## N-Acetylvaline

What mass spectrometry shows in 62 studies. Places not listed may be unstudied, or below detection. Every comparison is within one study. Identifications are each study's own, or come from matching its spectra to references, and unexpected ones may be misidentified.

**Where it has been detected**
* blood plasma (Homo sapiens)	10 studies
* blood serum (Homo sapiens)	6 studies
* blood serum (Mus musculus)	6 studies
* blood plasma (Mus musculus)	5 studies
* cecal contents (Mus musculus)	5 studies
* feces (Homo sapiens)	4 studies
* urine (Homo sapiens)	4 studies
* feces (Mus musculus)	3 studies
* feces (microbial community with Homo sapiens)	3 studies
* skeletal muscle (Bos taurus)	2 studies
* cecum (Mus musculus)	2 studies
* colon contents (Mus musculus)	2 studies
* MDCK cells (Canis lupus familiaris)	1 study
* edible part (Capsicum annuum)	1 study
* edible part (Fragaria x ananassa)	1 study
* edible part (Glycine max)	1 study
* blood serum (Homo sapiens with Plasmodium falciparum)	1 study
* liver (Homo sapiens)	1 study
* jejunum lumen (Homo sapiens)	1 study
* intestinal lumen (Homo sapiens)	1 study
* stool (Homo sapiens)	1 study
* cerebrospinal fluid (Homo sapiens)	1 study
* U2OS cells (Homo sapiens)	1 study
* clear cell renal cell carcinoma (Homo sapiens)	1 study
* kidney (Homo sapiens)	1 study
* edible part (Lactuca sativa)	1 study
* blood serum (Macaca fascicularis)	1 study
* hepatic portal vein serum (Macaca fascicularis)	1 study
* feces (Mus musculus with Bacteroides acidifaciens)	1 study
* feces (Mus musculus with Clostridia)	1 study
* feces (Mus musculus with Escherichia coli)	1 study
* cecal contents (Mus musculus with Clostridioides difficile)	1 study
* lung (Mus musculus)	1 study
* blood plasma (Mus musculus with Plasmodium chabaudi)	1 study
* cecum (Mus musculus with Escherichia coli)	1 study
* cecum (Mus musculus with microbial community)	1 study
* liver (Mus musculus)	1 study
* cecal contents (Mus musculus with Eggerthella lenta)	1 study
* large intestine contents (Mus musculus)	1 study
* large intestine contents (Mus musculus with Eggerthella lenta)	1 study
* small intestine contents (Mus musculus)	1 study
* small intestine contents (Mus musculus with Eggerthella lenta)	1 study
* cultured kidney cells (Mus musculus)	1 study
* colon mucosa (Mus musculus)	1 study
* stomach contents (Mus musculus)	1 study
* proximal small intestine contents (Mus musculus)	1 study
* mid small intestine contents (Mus musculus)	1 study
* distal small intestine contents (Mus musculus)	1 study
* edible part (Ocimum basilicum)	1 study
* edible part (Olea europaea)	1 study
* rumen fluid (Ovis aries)	1 study
* edible part (Phaseolus vulgaris)	1 study
* fruit (Phoenix dactylifera)	1 study
* blood plasma (Rattus norvegicus)	1 study
* edible part (Solanum tuberosum)	1 study
* edible part (Spinacia oleracea)	1 study
* edible part (Zea mays)	1 study
* gut (microbial community with Mus musculus)	1 study
* small intestine contents (microbial community with Mus musculus)	1 study
* cecal contents (microbial community with Mus musculus)	1 study

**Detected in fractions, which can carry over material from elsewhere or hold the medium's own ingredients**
* cultured cells, culture medium (Eggerthella lenta)	1 study

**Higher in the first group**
* serum of male C57BL/6 STAM-model mice at 7 weeks of age; STZ plus high-fat diet (STAM) vs control at 7 weeks of age: 1.9-fold (n=5)
* cecal contents of adult C57BL/6 mice; streptomycin treatment vs untreated: 5-fold (n=4)
* cecal contents of C57BL/6 mice; DSS colitis (1.5% DSS for 5 days) vs control: quantified only in DSS colitis (n=5)
* luminal contents of the cecum of C57BL/6 mice; amoxicillin vs vehicle: 6.7-fold (n=6)
* cecal contents of BALB/c mice colonized with a 14-member synthetic human gut microbiota vs cecal contents of germ-free BALB/c mice; 14SM colonization vs germ-free, both on fiber-rich diet: 2.6-fold (n=4)
* luminal contents of the colon of C57BL/6 mice; amoxicillin vs vehicle: 4.1-fold (n=5)
* anaerobic liquid cultures of Fusobacterium nucleatum (cells and medium); 48 h vs 6 h of growth in CHG medium: 5.3-fold (n=3)
* anaerobic liquid cultures of Fusobacterium nucleatum (cells and medium); 48 h vs 6 h of growth in Mega medium: 7-fold (n=3)
* feces of infants and young children; age 24 months vs birth: 3.4-fold (n=40)
* human feces; colorectal adenoma vs healthy controls: 2.7-fold (n=30)
* human feces; colorectal cancer vs healthy controls: 2.1-fold (n=30)
* feces of female C57BL/6J mice bearing subcutaneous tumors; high-cellulose purified diet with 8% inulin vs low-fiber purified diet, both with anti-PD-1: 9.7-fold (n=6)

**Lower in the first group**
* blood plasma of lactating Holstein cows given a triglyceride infusion and fasted for 16 h; LPS vs saline, 8 h after administration: 1.7-fold (n=5)
* blood plasma of male C57BL/6 mice; high-fat diet for 10 weeks vs chow diet, both in adult mice: 1.5-fold (n=10)
* serum of female C57BL/6J mice bearing subcutaneous tumors; low-fiber purified diet vs chow, both with anti-PD-1: 78-fold (n=8)
* cecal content of cefoperazone-treated adult C57BL/6 mice; 24 h after C. difficile challenge vs before challenge: 3.7-fold (n=7)
* cecal content of cefoperazone-treated adult C57BL/6 mice; 30 h after C. difficile challenge vs before challenge: 19-fold (n=7)
* cecal contents of germ-free BALB/c mice; fiber-rich vs fiber-free diet, both germ-free: 4-fold (n=4)
* cecal contents of BALB/c mice colonized with a 14-member synthetic human gut microbiota; fiber-rich vs fiber-free diet, both colonized with 14SM: 2.3-fold (n=4)
* feces of germ-free C57BL/6 mice; Bacteroides acidifaciens colonization vs germ-free: 4.3-fold (n=4)
* feces of germ-free C57BL/6 mice; Clostridia consortium colonization vs germ-free: 2.7-fold (n=4)
* feces of germ-free C57BL/6 mice; Escherichia coli colonization vs germ-free: 8.2-fold (n=3)
* stool of people with primary Clostridioides difficile infection; week 4 vs week 1 after diagnosis: 1.9-fold (n=36)
* feces of female C57BL/6J mice bearing subcutaneous tumors; grain-based chow vs low-fiber purified diet, both with anti-PD-1: 2.2-fold (n=6)